== 5566722 (Flotillin-1) in Aedes aegypti [A0A903VMK0] ==

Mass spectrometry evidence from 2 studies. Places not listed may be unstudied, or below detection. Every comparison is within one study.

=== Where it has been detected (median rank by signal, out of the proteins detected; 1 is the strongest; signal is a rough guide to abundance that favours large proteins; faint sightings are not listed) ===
testis (Aedes aegypti with Wolbachia pipientis) [#790 of 2400 (1 study)]
larva [#520 of 860 (1 study)]

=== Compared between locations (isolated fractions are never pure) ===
early embryo vs testis — Aedes aegypti — quantified only in testis (n=3)